Arabidopsis thaliana ndhO (NAD(P)H-quinone oxidoreductase subunit O, chloroplastic)

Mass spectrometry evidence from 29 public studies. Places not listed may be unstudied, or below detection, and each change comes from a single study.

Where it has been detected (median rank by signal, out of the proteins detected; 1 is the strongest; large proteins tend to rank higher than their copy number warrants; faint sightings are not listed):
whole plant [no. 960 of 6500 (3 studies, 410 to 2400)]
leaf [no. 890 of 3000 (7 studies, 600 to 1900)]
seedling [no. 1600 of 5100 (8 studies, middle half 880 to 2800)]
shoot [no. 1700 of 5200 (4 studies, 1100 to 4100)]
rosette [no. 2000 of 4000 (2 studies, 1500 to 2600)]
leaf epidermis [no. 2100 of 3700 (1 study)]
leaf epidermis (Arabidopsis thaliana with Fusarium graminearum) [no. 2200 of 3600 (1 study)]

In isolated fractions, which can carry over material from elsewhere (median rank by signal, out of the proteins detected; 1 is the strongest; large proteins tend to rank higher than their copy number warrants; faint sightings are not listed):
leaf, thylakoid membranes [no. 320 of 1600 (2 studies, 230 to 420)]
shoot, thylakoids [no. 490 of 2600 (1 study)]
chloroplasts [no. 990 of 3700 (1 study)]

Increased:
24 h white light vs 0 h (etiolated), in whole seedlings of Arabidopsis thaliana Col-0 grown 3 days in the dark: 3.4-fold (n=3)
48 h white light vs 0 h (etiolated), in whole seedlings of Arabidopsis thaliana Col-0 grown 3 days in the dark: 5.8-fold (n=3)
72 h white light vs 0 h (etiolated), in whole seedlings of Arabidopsis thaliana Col-0 grown 3 days in the dark: 6.8-fold (n=3)
96 h white light vs 0 h (etiolated), in whole seedlings of Arabidopsis thaliana Col-0 grown 3 days in the dark: 6.9-fold (n=3)

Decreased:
ciaf1-1 mutant vs wild type Col-0, in leaves of mature rosette of Arabidopsis thaliana: 1.4-fold (n=2)
8 h high light vs normal light, in leaves of 5-week-old Arabidopsis thaliana Col-0 plants: 2.1-fold (n=4)
8 h high light vs normal light, in deg1 mutant, in leaves of 5-week-old Arabidopsis thaliana Col-0 plants: 1.5-fold (n=4)
gun1-101 clpc1 double mutant (20 days) vs wild type (11 days), in seedlings of Arabidopsis thaliana Col-0: 3.1-fold (n=3)
proUBQ10::sfGFP-MfnG (OMY-producing) vs wild type, in shoots of 14-day-old Arabidopsis thaliana seedlings grown on MS Gelzan plates: 2.2-fold (n=3)
nitrogen starvation vs control with nitrogen, in atg8 nine-gene mutant, in Arabidopsis thaliana plants: quantified only in atg8 control (n=4)